Sodium butyrate differentiation of human HL-60 clone 15 cells: protein changes [1-249 of 499]

HL-60 clone 15 is a promyelocytic leukemia subline kept at slightly alkaline pH that acquires eosinophil-like features when exposed to sodium butyrate. Butyrate inhibits histone deacetylases and so reprograms gene expression toward differentiation. Cells were treated with 0.5 mM sodium butyrate for 5 days and compared with untreated cells, using label-free data-independent acquisition mass spectrometry of whole-cell lysates.

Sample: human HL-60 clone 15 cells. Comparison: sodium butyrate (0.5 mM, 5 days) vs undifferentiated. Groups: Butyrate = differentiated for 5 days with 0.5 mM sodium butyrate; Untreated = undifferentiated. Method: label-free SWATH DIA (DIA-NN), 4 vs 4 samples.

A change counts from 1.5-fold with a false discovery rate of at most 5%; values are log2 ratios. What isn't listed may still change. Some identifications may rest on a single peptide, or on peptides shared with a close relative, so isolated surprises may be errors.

Of 4515 proteins compared, 295 were higher and 204 lower in “Butyrate” than in “Untreated”.

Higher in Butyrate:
gene_name,description,log2_fold_change,replicates_agreeing
HLA-H,"Putative HLA class I histocompatibility antigen, alpha chain H",+2.9,3/3
TBC1D10B,TBC1 domain family member 10B,+2.8,2/2
CCR1,C-C chemokine receptor type 1,+2.6,2/2
ADGRE2,Adhesion G protein-coupled receptor E2,+2.5,4/4
CKB,Creatine kinase B-type,+2.5,4/4
GNB3/GNB1/GNB2/…,Guanine nucleotide-binding protein G(I)/G(S)/G(T) subunit beta-3,+2.4,4/4
DNASE2,Deoxyribonuclease-2-alpha,+2.4,4/4
CPA3,Mast cell carboxypeptidase A,+2.3,2/2
CES1P1,Putative inactive carboxylesterase 4,+2.3,3/3
PLPP1,Phospholipid phosphatase 1,+2.2,2/2
RHEX,Regulator of hemoglobinization and erythroid cell expansion protein,+2.2,2/2
HPGD,15-hydroxyprostaglandin dehydrogenase [NAD(+)],+2.2,4/4
SLC30A9,"Proton-coupled zinc antiporter SLC30A9, mitochondrial",+2.1,2/2
FSCN1,Fascin,+2.0,3/3
GCSAML,Germinal center-associated signaling and motility-like protein,+2.0,2/2
FTH1,Ferritin heavy chain,+1.9,4/4
FCGR2B,Low affinity immunoglobulin gamma Fc region receptor II-b,+1.9,4/4
PLD3,5'-3' exonuclease PLD3,+1.9,2/2
ITGAX,Integrin alpha-X,+1.8,4/4
AHNAK,Neuroblast differentiation-associated protein AHNAK,+1.8,4/4
HK1,Hexokinase-1,+1.8,4/4
CES1,Liver carboxylesterase 1,+1.8,4/4
STXBP1,Syntaxin-binding protein 1,+1.8,3/3
RENBP,N-acylglucosamine 2-epimerase,+1.8,4/4
Q6ZSR9,Uncharacterized protein FLJ45252,+1.8,4/4
FTL,Ferritin light chain,+1.7,4/4
SLC67A1,Solute carrier family 67 member A1,+1.7,2/2
CYB5R1,NADH-cytochrome b5 reductase 1,+1.7,4/4
CTSB,Cathepsin B,+1.6,4/4
PTMS,Parathymosin,+1.6,4/4
SEPTIN1,Septin-1,+1.6,3/3
CNIH4,Protein cornichon homolog 4,+1.6,4/4
TPM2/TPM4,Tropomyosin beta chain,+1.5,4/4
ENO2,Gamma-enolase,+1.5,4/4
TMEM154,Transmembrane protein 154,+1.5,4/4
LGALS1,Galectin-1,+1.5,4/4
TPM4,Tropomyosin alpha-4 chain,+1.5,4/4
GGT3P/GGT1/GGT2P,Putative glutathione hydrolase 3 proenzyme,+1.5,4/4
CR1,Complement receptor type 1,+1.4,4/4
ANPEP,Aminopeptidase N,+1.4,4/4
TYMP,Thymidine phosphorylase,+1.4,4/4
IFI30,Gamma-interferon-inducible lysosomal thiol reductase,+1.4,4/4
FUCA1,Tissue alpha-L-fucosidase,+1.4,4/4
A2M,Alpha-2-macroglobulin,+1.4,4/4
SLC2A3/SLC2A14,"Solute carrier family 2, facilitated glucose transporter member 3",+1.4,4/4
PSMB9,Proteasome subunit beta type-9,+1.4,4/4
MOB3A,MOB kinase activator 3A,+1.4,4/4
SLC44A2,Choline transporter-like protein 2,+1.4,3/3
TNFRSF1B,Tumor necrosis factor receptor superfamily member 1B,+1.3,4/4
CASP10,Caspase-10,+1.3,3/3
GM2A,Ganglioside GM2 activator,+1.3,4/4
CAPG,Macrophage-capping protein,+1.3,4/4
IFITM2,Interferon-induced transmembrane protein 2,+1.3,4/4
EPX,Eosinophil peroxidase,+1.3,4/4
SFN,14-3-3 protein sigma,+1.3,4/4
CD55,Complement decay-accelerating factor,+1.3,4/4
GALM,Galactose mutarotase,+1.3,4/4
CNK3/IPCEF1/IPCEF1,CNK3/IPCEF1 fusion protein,+1.3,3/3
CD53,Leukocyte surface antigen CD53,+1.3,4/4
TMT1A,Thiol S-methyltransferase TMT1A,+1.3,4/4
FBP2,"Fructose-1,6-bisphosphatase isozyme 2",+1.3,4/4
LRPAP1,Alpha-2-macroglobulin receptor-associated protein,+1.3,4/4
HLA-C,"HLA class I histocompatibility antigen, C alpha chain",+1.2,4/4
PEA15,Astrocytic phosphoprotein PEA-15,+1.2,4/4
CRIP1,Cysteine-rich protein 1,+1.2,4/4
DHRS1,Dehydrogenase/reductase SDR family member 1,+1.2,4/4
GNG2,Guanine nucleotide-binding protein G(I)/G(S)/G(O) subunit gamma-2,+1.2,2/2
AAK1,AP2-associated protein kinase 1,+1.2,3/3
TTYH3,Protein tweety homolog 3,+1.2,4/4
GBP2,Guanylate-binding protein 2,+1.2,4/4
TUBB1,Tubulin beta-1 chain,+1.2,3/3
P2RX4,P2X purinoceptor 4,+1.2,4/4
PTGR1,Prostaglandin reductase 1,+1.2,4/4
DECR1,"2,4-dienoyl-CoA reductase [(3E)-enoyl-CoA-producing], mitochondrial",+1.1,4/4
SH3BGRL3,SH3 domain-binding glutamic acid-rich-like protein 3,+1.1,4/4
TSTD1,Thiosulfate:glutathione sulfurtransferase,+1.1,4/4
SCAMP2,Secretory carrier-associated membrane protein 2,+1.1,4/4
BLVRB,Flavin reductase (NADPH),+1.1,4/4
ACTA1,"Actin, alpha skeletal muscle",+1.1,4/4
ARPP19,cAMP-regulated phosphoprotein 19,+1.1,4/4
LGALS3,Galectin-3,+1.1,4/4
PRKCB,Protein kinase C beta type,+1.1,4/4
ICAM1,Intercellular adhesion molecule 1,+1.1,4/4
ACTG1/ACTA1,"Actin, cytoplasmic 2",+1.1,4/4
PDLIM7,PDZ and LIM domain protein 7,+1.1,4/4
MT2A/MT1E/MT1G/…,Metallothionein-2,+1.1,4/4
SEPHS2,"Selenide, water dikinase 2",+1.0,4/4
HVCN1,Voltage-gated hydrogen channel 1,+1.0,4/4
NDRG1,Protein NDRG1,+1.0,4/4
MTMR3,"Phosphatidylinositol-3,5-bisphosphate 3-phosphatase MTMR3",+1.0,4/4
TXNIP,Thioredoxin-interacting protein,+1.0,4/4
SCLY,Selenocysteine lyase,+1.0,4/4
PREX1,"Phosphatidylinositol 3,4,5-trisphosphate-dependent Rac exchanger 1 protein",+1.0,4/4
ARSA,Arylsulfatase A,+1.0,4/4
DAP,Death-associated protein 1,+1.0,4/4
RNASE2,Non-secretory ribonuclease,+1.0,4/4
CSTB,Cystatin-B,+1.0,4/4
SASH3,SAM and SH3 domain-containing protein 3,+1.0,4/4
NUCB1,Nucleobindin-1,+1.0,4/4
STX3,Syntaxin-3,+1.0,4/4
SIGLEC5,Sialic acid-binding Ig-like lectin 5,+1.0,4/4
RAC1,Ras-related C3 botulinum toxin substrate 1,+1.0,4/4
SLC44A1,Choline transporter-like protein 1,+1.0,4/4
GLIPR2,Golgi-associated plant pathogenesis-related protein 1,+1.0,4/4
RAB31/RAB22A,Ras-related protein Rab-31,+1.0,4/4
RAC2/RAC3/RAC1,Ras-related C3 botulinum toxin substrate 2,+1.0,4/4
NHERF1,Na(+)/H(+) exchange regulatory cofactor NHE-RF1,+1.0,4/4
TRIP10,Cdc42-interacting protein 4,+1.0,3/3
DBI,Acyl-CoA-binding protein,+1.0,4/4
SERPINB2,Plasminogen activator inhibitor 2,+1.0,4/4
GNB2,Guanine nucleotide-binding protein G(I)/G(S)/G(T) subunit beta-2,+1.0,4/4
PLEK,Pleckstrin,+1.0,4/4
PFDN4,Prefoldin subunit 4,+1.0,4/4
NRM,Nurim,+1.0,4/4
FLOT1,Flotillin-1,+0.9,4/4
PLEKHO2,Pleckstrin homology domain-containing family O member 2,+0.9,4/4
HLA-A,"HLA class I histocompatibility antigen, A alpha chain",+0.9,4/4
ALOX5AP,Arachidonate 5-lipoxygenase-activating protein,+0.9,4/4
TNFAIP2,Tumor necrosis factor alpha-induced protein 2,+0.9,4/4
ITGB2,Integrin beta-2,+0.9,4/4
FBP1,"Fructose-1,6-bisphosphatase 1",+0.9,4/4
PTPRE,Receptor-type tyrosine-protein phosphatase epsilon,+0.9,4/4
CTSD,Cathepsin D,+0.9,4/4
SLC27A2,Long-chain fatty acid transport protein 2,+0.9,4/4
CTSZ,Cathepsin Z,+0.9,4/4

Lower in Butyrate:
symbol,description,log2_fold_change,replicates_agreeing
IGLL1,Immunoglobulin lambda-like polypeptide 1,-2.4,4/4
FDFT1,Squalene synthase,-2.3,4/4
SCARB1,Scavenger receptor class B member 1,-2.1,4/4
HMGCS1,"Hydroxymethylglutaryl-CoA synthase, cytoplasmic",-2.0,4/4
MSMO1,Methylsterol monooxygenase 1,-1.9,4/4
ERG28,Ergosterol biosynthetic protein 28 homolog,-1.7,4/4
SLC38A2,Sodium-coupled neutral amino acid symporter 2,-1.6,4/4
CETN2,Centrin-2,-1.6,4/4
PRC1,Protein regulator of cytokinesis 1,-1.6,3/3
CYP51A1,Lanosterol 14-alpha demethylase,-1.6,4/4
PSAT1,Phosphoserine aminotransferase,-1.6,4/4
PCLAF,PCNA-associated factor,-1.6,4/4
FADS1,Acyl-CoA (8-3)-desaturase,-1.6,4/4
SCD,Stearoyl-CoA desaturase,-1.5,4/4
TFRC,Transferrin receptor protein 1,-1.5,4/4
SQLE,Squalene monooxygenase,-1.5,4/4
BRD1,Bromodomain-containing protein 1,-1.5,4/4
CHAF1B,Chromatin assembly factor 1 subunit B,-1.4,4/4
ASNS,Asparagine synthetase [glutamine-hydrolyzing],-1.4,4/4
TYMS,Thymidylate synthase,-1.4,4/4
DEFA3,Neutrophil defensin 3,-1.4,4/4
DNAH5/HELLS,Dynein axonemal heavy chain 5,-1.3,4/4
NEU1,Sialidase-1,-1.3,4/4
UNG,Uracil-DNA glycosylase,-1.3,4/4
KEAP1,Kelch-like ECH-associated protein 1,-1.3,4/4
LSS,Lanosterol synthase,-1.3,4/4
URB1,Nucleolar pre-ribosomal-associated protein 1,-1.3,4/4
UAP1,UDP-N-acetylhexosamine pyrophosphorylase,-1.2,4/4
TRMT1,tRNA (guanine(26)-N(2))-dimethyltransferase,-1.2,4/4
ACSS2,"Acetyl-coenzyme A synthetase, cytoplasmic",-1.2,4/4
TIMM8B,Mitochondrial import inner membrane translocase subunit Tim8 B,-1.2,4/4
RPP30,Ribonuclease P protein subunit p30,-1.2,4/4
LDLR,Low-density lipoprotein receptor,-1.2,4/4
SMAD4,Mothers against decapentaplegic homolog 4,-1.2,4/4
KDELR2,ER lumen protein-retaining receptor 2,-1.2,4/4
MPHOSPH10,U3 small nucleolar ribonucleoprotein protein MPP10,-1.2,3/3
CEACAM1/CEACAM8,Cell adhesion molecule CEACAM1,-1.2,4/4
CDC45,Cell division control protein 45 homolog,-1.2,4/4
S1PR4,Sphingosine 1-phosphate receptor 4,-1.1,4/4
DUS3L,tRNA-dihydrouridine(47) synthase [NAD(P)(+)]-like,-1.1,4/4
POLR3A,DNA-directed RNA polymerase III subunit RPC1,-1.1,4/4
URB2,Unhealthy ribosome biogenesis protein 2 homolog,-1.1,4/4
IREB2,Iron-responsive element-binding protein 2,-1.1,4/4
NOL6,Nucleolar protein 6,-1.1,4/4
CTSG,Cathepsin G,-1.1,4/4
MZT1,Mitotic-spindle organizing protein 1,-1.1,4/4
NOL10,Nucleolar protein 10,-1.1,4/4
PCM1,Pericentriolar material 1 protein,-1.1,4/4
NCAPH,Condensin complex subunit 2,-1.1,4/4
TK1,"Thymidine kinase, cytosolic",-1.1,4/4
METAP2,Methionine aminopeptidase 2,-1.1,4/4
ABT1,Activator of basal transcription 1,-1.1,4/4
DDX51,ATP-dependent RNA helicase DDX51,-1.0,4/4
HSD17B7,3-keto-steroid reductase/17-beta-hydroxysteroid dehydrogenase 7,-1.0,4/4
FANCI,Fanconi anemia group I protein,-1.0,4/4
APP,Amyloid-beta precursor protein,-1.0,4/4
TRAM1,Translocating chain-associated membrane protein 1,-1.0,4/4
NOC4L,Nucleolar complex protein 4 homolog,-1.0,4/4
PPAN,Suppressor of SWI4 1 homolog,-1.0,4/4
KIF22,Kinesin-like protein KIF22,-1.0,4/4
UCK2,Uridine-cytidine kinase 2,-1.0,4/4
CDK6,Cyclin-dependent kinase 6,-1.0,4/4
NSDHL,"Sterol-4-alpha-carboxylate 3-dehydrogenase, decarboxylating",-1.0,4/4
TARBP1,tRNA (guanosine(18)-2'-O)-methyltransferase TARBP1,-1.0,4/4
ISY1,Pre-mRNA-splicing factor ISY1 homolog,-1.0,4/4
DDX50/DDX21,ATP-dependent RNA helicase DDX50,-1.0,4/4
SMARCB1,SWI/SNF-related matrix-associated actin-dependent regulator of chromatin subfamily B member 1,-1.0,4/4
ANKLE2,Ankyrin repeat and LEM domain-containing protein 2,-0.9,4/4
ELOVL1,Very long chain fatty acid elongase 1,-0.9,4/4
IPO4,Importin-4,-0.9,4/4
UTP4,U3 small nucleolar RNA-associated protein 4 homolog,-0.9,4/4
NOB1,RNA-binding protein NOB1,-0.9,4/4
UBE2S,Ubiquitin-conjugating enzyme E2 S,-0.9,4/4
DIMT1,Dimethyladenosine transferase,-0.9,4/4
RRM2,Ribonucleoside-diphosphate reductase subunit M2,-0.9,4/4
AK6,Adenylate kinase isoenzyme 6,-0.9,4/4
DDX47,Probable ATP-dependent RNA helicase DDX47,-0.9,4/4
MVK,Mevalonate kinase,-0.9,4/4
DDX10,Probable ATP-dependent RNA helicase DDX10,-0.9,4/4
NOLC1,Nucleolar and coiled-body phosphoprotein 1,-0.9,4/4
RASGRP2,RAS guanyl-releasing protein 2,-0.9,4/4
SLC7A1,High affinity cationic amino acid transporter 1,-0.9,4/4
WDR12,Ribosome biogenesis protein WDR12,-0.9,4/4
BCAT1,"Branched-chain-amino-acid aminotransferase, cytosolic",-0.9,4/4
NLN,"Neurolysin, mitochondrial",-0.9,4/4
SLC1A5,Neutral amino acid transporter B(0),-0.9,4/4
UHRF1,E3 ubiquitin-protein ligase UHRF1,-0.9,4/4
ELANE,Neutrophil elastase,-0.9,4/4
MFSD1,Lysosomal dipeptide transporter MFSD1,-0.9,4/4
NOP14,Nucleolar protein 14,-0.9,4/4
CLUH,Clustered mitochondria protein homolog,-0.9,4/4
RRP15,RRP15-like protein,-0.9,4/4
LIG1,DNA ligase 1,-0.9,4/4
SLC2A13,Proton myo-inositol cotransporter,-0.9,4/4
HEATR3,HEAT repeat-containing protein 3,-0.9,4/4
PABPC1L,Polyadenylate-binding protein 1-like,-0.9,4/4
MRPS10,Small ribosomal subunit protein uS10m,-0.9,4/4
LANCL2,LanC-like protein 2,-0.9,4/4
MMAB,Corrinoid adenosyltransferase MMAB,-0.9,4/4
POLR3B,DNA-directed RNA polymerase III subunit RPC2,-0.9,4/4
PWP2,Periodic tryptophan protein 2 homolog,-0.8,4/4
TOMM34,Mitochondrial import receptor subunit TOM34,-0.8,4/4
TEX264,Testis-expressed protein 264,-0.8,4/4
DHX37,Probable ATP-dependent RNA helicase DHX37,-0.8,4/4
POLR1D,DNA-directed RNA polymerases I and III subunit RPAC2,-0.8,4/4
TDP2,Tyrosyl-DNA phosphodiesterase 2,-0.8,4/4
TOE1,Target of EGR1 protein 1,-0.8,4/4
LGALS9,Galectin-9,-0.8,4/4
ZNRD2,Protein ZNRD2,-0.8,4/4
RPL7L1,Ribosomal protein uL30-like,-0.8,4/4
CMSS1,Protein CMSS1,-0.8,4/4
GEMIN5,Gem-associated protein 5,-0.8,4/4
ESF1,ESF1 homolog,-0.8,3/3
QPCTL,Glutaminyl-peptide cyclotransferase-like protein,-0.8,4/4
BOP1,Ribosome biogenesis protein BOP1,-0.8,4/4
HGH1,Protein HGH1 homolog,-0.8,4/4
RPRD1A,Regulation of nuclear pre-mRNA domain-containing protein 1A,-0.8,4/4
KIF11,Kinesin-like protein KIF11,-0.8,4/4
NCAPD2,Condensin complex subunit 1,-0.8,4/4
INTS11,Integrator complex subunit 11,-0.8,4/4
LYAR,Cell growth-regulating nucleolar protein,-0.8,4/4
BYSL,Bystin,-0.8,4/4
RRM1,Ribonucleoside-diphosphate reductase large subunit,-0.8,4/4
IDI1,Isopentenyl-diphosphate Delta-isomerase 1,-0.8,4/4

Proteins of DNA replication and cell division (PCLAF, TYMS, CHAF1B, PRC1) and of cholesterol synthesis (HMGCS1, FDFT1, SQLE, CYP51A1, LSS) fall, which fits the growth arrest that accompanies differentiation. Rising proteins include the chemokine receptor CCR1, the adhesion receptor ADGRE2, the integrin ITGAX, Fc gamma receptor IIB and both ferritin chains. The increase in the mast cell protease CPA3 suggests that the cells do not move along a purely eosinophil path.